Title: Negative-ion metabolites in orange-fleshed loquat (Eriobotrya japonica) fruit (1 to 269 of 539)

Fruits of orange-fleshed loquat cultivars were picked from eight-year-old trees, freeze-dried, extracted in aqueous methanol and profiled by widely targeted UPLC-MS/MS in negative ion mode. Negative mode favours acids, sugar phosphates and phenolic acids. Loquat, like apple and pear in the Rosaceae, moves much of its sugar as sorbitol.

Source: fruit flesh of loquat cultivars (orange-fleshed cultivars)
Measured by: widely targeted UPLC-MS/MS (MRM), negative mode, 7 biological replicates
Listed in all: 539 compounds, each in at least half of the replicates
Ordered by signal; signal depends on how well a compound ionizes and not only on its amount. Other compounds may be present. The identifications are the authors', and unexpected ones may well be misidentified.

4-Caffeoylshikimic acid
Aspartic acid (tentative)
5-O-Caffeoylshikimic acid
Glucose 6-phosphate (tentative)
Glucose 1-phosphate (tentative)
3-Hydroxy-3-methylglutaric acid
N-(1-Deoxy-1-fructosyl)tryptophan
Fructose 6-phosphate (tentative)
Glycerophosphoinositol
Caffeyl alcohol 4-O-glucoside
Xylonic acid
3-Methylaspartic acid
Galactitol (tentative)
Allitol
Fumaric acid
Sorbitol
Salicylic acid 2-O-glucoside
Gluconic acid
Pinitol (tentative)
UDP-glucose
Citric acid
Malic acid 1-O-diglucoside
Elaidic acid (tentative)
Ferulic acid 4-O-glucoside
Ferulic acid glucoside
3-Ureidopropionic acid
Caffeic acid
Methylmalonic acid (tentative)
Glucosyringic acid
Kobusone
Chlorogenic acid methyl ester
Mannose (tentative)
Sorbitol 6-phosphate
Cetostearic acid
4-O-Glucosyl-4-hydroxybenzoic acid (tentative)
1-O-Salicyloyl-beta-D-glucose (tentative)
Galactose (tentative)
Mucic acid dimethyl ester
alpha-Linolenic acid (tentative)
Fructose (tentative) or Glucose (tentative)
Arabinono-1,4-lactone (tentative)
4-O-p-Coumaroylquinic acid
4-O-(4'-O-alpha-D-Glucopyranosyl)caffeoylquinic acid
Inositol (tentative)
Succinic acid (tentative)
Maltitol
Erythrose
Cryptochlorogenic acid (tentative)
Malic acid (tentative)
5-(2-Hydroxyethyl)-2-O-glucosylphenol (tentative)
3-Isopropylmalic acid (tentative)
2-Oxoglutaric acid
Chlorogenic acid (tentative)
3,4,5-Trimethoxycinnamic acid
Isocitric acid
2-Propylmalic acid (tentative)
Mannitol (tentative)
5-O-p-Coumaroylquinic acid
Aminomalonic acid
3-Phosphoglyceric acid
Glucosyl 7-methyl-3-methyleneoctane-1,2,6,7-tetraol
2-O-alpha-D-Glucopyranosyl-ascorbic acid
Muconic acid
Cryptamygin B
1-Decanol (tentative)
4-O-(3'-O-alpha-D-Glucopyranosyl)caffeoylquinic acid
3-Hydroxy-4-isopropylbenzylalcohol-3-O-glucoside
2,19-Dihydroxy-3-oxours-12-en-28-oic acid
3-O-p-Coumaroylquinic acid (tentative) or Coumaroylquinic acid (tentative)
Vaccenic acid (tentative)
Cimidahurinine (tentative)
Petroselinic acid (tentative)
Galacturonic acid (tentative)
Moniliferanone D
Esculetin
Galactinol
Glucuronic acid (tentative)
2-O-Galloylglucose
2-Decanol (tentative)
2-Hydroxyursolic acid (tentative)
Erythrose 4-phosphate
N-Acetylglutamine
4-O-Glucosyl-sinapic acid
Glucaric acid
5-O-Galloyl-D-hamamelose (tentative)
UDP-xylose
2-Hydroxyoleanolic acid (tentative)
Dihydrocaffeoylglucose (tentative)
13-HpOTrE
Glu-Met
Fucitol
1,3,12-Nonadecatriene-5,14-diol
Citraconic acid
Azelaic acid
Trehalose 6-phosphate
4-Hydroxybenzoic acid
1-O-Caffeoyl-beta-D-glucose (tentative)
3-O-Galloylglucose (tentative)
Panose
Melezitose
Galactaric acid
Salicylic acid glucoside
2,3-Diacetoxy-18-hydroxyoleana-5,12-dien-28-oic acid
Sedoheptulose 7-phosphate
1-O-Vanilloylglucose
Shikimic acid
Laminaran
Cellobiose
Grevilloside G (tentative)
6-O-Galloyl-beta-D-glucose (tentative)
Ribulose 5-phosphate
Phosphoenolpyruvic acid
Ferulic acid methyl ester
N-(1-Deoxy-1-fructosyl)asparagine
Abscisic acid
Cinchonain 1a (tentative)
Hamiltone A or 5-Glucosyloxy-2-hydroxybenzoic acid methyl ester
3-Hydroxyoctadecanoic acid
Maslinic acid (tentative)
Tachioside (tentative)
6-O-Caffeoylglucose (tentative)
1-(4-Methoxyphenyl)-1-propanol
2,5-Dihydroxybenzaldehyde
Methylophiopogonanone A
2-Methylglutaric acid
Roseoside
4beta-Hydroxypaulownin
Lyoniside (tentative)
Cordianal C (tentative) or Corosolic acid (tentative)
Nudiposide (tentative)
Isoascorbic acid 2-O-glucoside
Procyanidin B3
4-Hydroxy-2-oxopentanoic acid (tentative)
Monomethyl succinate (tentative) or Methylsuccinic acid (tentative) or Dimethylmalonic acid (tentative)
Syringic acid 4-O-rhamnoside
3-Hydroxyglutaric acid (tentative)
Glyceraldehyde 3-phosphate
Glucosyl 2-hydroxy-4-methylpentanoic acid
Threonic acid
Dihydroferulic acid glucoside
Sedoheptulose
3'-Fucosyllactose
Undecanoic acid
Ser-Ser
Cynarin
Dihydroxyacetone phosphate
2-Hydroxy-2-methyl-3-oxobutanoic acid (tentative)
1,5-Anhydrosorbitol
Androsin
Mevalonic acid
6'-O-Sinapoylsucrose (tentative)
Woodorien
3-O-p-Coumaroylquinic acid O-glucoside
Dihydropenstemide
Pomolic acid (tentative)
Vitelignin A
2-Hydroxyphenol-1-O-glucosyl(6→1)rhamnoside
3,4-Dimethoxycinnamic acid
Cinchonain Ic (tentative)
4-[3-(4,8-Dimethylnona-3,7-dienyl)-3-methyloxiran-2-yl]butan-2-one (tentative)
Lactose (tentative) or Maltose (tentative)
6-O-Feruloyl-beta-D-glucose
2,3-Dihydroxy-12-ursen-28-oic acid (tentative)
Erythronolactone
6-Hydroxyphomodiol
3-Dehydroshikimic acid
Glutathione
Glucaric acid 1-phosphate
Isomaltulose (tentative)
Sinapic acid
Trehalose (tentative)
Glucosyl 2,6-dimethyl-8-oxoocta-2,6-dienoic acid
3-Deoxy-D-glycero-D-galacto-nonulosonic acid
Procyanidin C1
2-Oxoheptanedioic acid (tentative)
Procyanidin B1
Sibiricose A6
Sucrose (tentative)
Catechin-catechin-catechin
Xylose (tentative)
Orotic acid
Uracil
2-Methyl-3-oxoadipic acid (tentative)
Jujubogenin (tentative)
Procyanidin B4
3,4-Dihydroxyphenylacetic acid (tentative)
3-Prenyl-4-O-glucosyloxy-4-hydroxybenzoic acid
Isohemiphloin
2-O-p-Coumaroylhydroxycitric acid
Coniferyl alcohol
Vanillin (tentative)
Fructose 1,6-bisphosphate
Glucosyl 9-hydroxy-3-methyldec-2-enoic acid
3-Methylmalic acid (tentative)
6-C-Glucosyl-2-hydroxynaringenin
Nordihydrocapsiate
Levoglucosan
UDP-N-acetylglucosamine (tentative)
Eriodictyol 8-C-glucoside (tentative)
Quinic acid
2-Phenylethyl beta-primeveroside
3-Hydroxyisovaleric acid
Homogentisic acid (tentative)
UDP-N-acetylgalactosamine (tentative)
Ferulic acid
Aromadendrin 7-O-glucoside (tentative)
6,7-Dimethoxy-4-chromanone
2-Hydroxyglutaric acid (tentative)
6'-O-beta-D-Glucosylbarlerin (tentative)
Arabinose (tentative)
Isotachioside (tentative)
Sideretin
Cordianol B (tentative)
N-(1-Deoxy-1-fructosyl)glutamic acid
Hydroxycinnamoylquinic acid (tentative) or 1-O-p-Coumaroylquinic acid (tentative)
1-O-Sinapoyl-beta-D-glucose
Citramalic acid
Fucose
Sucrose 6-phosphate
Embelin
N-Acetylglutamic acid
ADP
Protocatechuic acid (tentative)
Tartaric acid
4-O-Glucosyl-3,4-dihydroxybenzyl alcohol
2-Dehydro-3-deoxyarabinonate (tentative)
2-beta-D-Glucopyranosyloxy-5-hydroxyphenylacetic acid methyl ester (tentative)
Viburnol H (tentative)
2-Formamidobenzoic acid
3,9-Dihydroxy-13(14)-labden-16,15-olide (tentative)
Fustin
Koaburaside (tentative)
1-O-Glucopyranosylamplexine
2,4-Dihydroxybenzoic acid
3-Hydroxypropanoic acid
N-Acetylglucosamine 1-phosphate
Cannabifolin C (tentative)
Erythorbic acid
Eicosenoic acid
Tormentic acid (tentative)
2-(3,4-Dihydroxyphenyl)ethanediol 1-O-glucoside (tentative)
2,3,19,23-Tetrahydroxyurs-12-en-28-oic acid
5-Acetamidopentanoic acid
Catechin
N-Acetylornithine
Vanilloylcaffeoyltartaric acid
Dunalianoside C (tentative)
Allysine
Cannabifolin F (tentative)
Glyceric acid
Mudanpioside E (tentative)
Quinacyl syringic acid
Guaiacylglycerol 8-O-(1''-O-glucosyl)vanillic acid ether (tentative)
Euscaphic acid (tentative)
Arachidic acid
Oxalic acid
4-Methoxyphenylpropionic acid
Cornusoside A
Syringin
Melibiose
FA 15:1
Tridecanedioic acid
Methyl sinapate
Vomifoliol 9-xylosyl-(1->6)-glucoside
Xanthurenic acid 8-O-glucoside
2,6-Dimethyl-7-octene-2,3,6-triol
3-Guanidinopropionic acid
Malonic acid
1-Octadecanol

Caffeoylshikimic acids, hexose phosphates and sorbitol rank high, alongside organic acids such as fumaric and citric acid. Chlorogenic acid and several coumaroylquinic acids are also near the top. Peak areas depend on ionization efficiency, so comparisons between unrelated compounds are rough.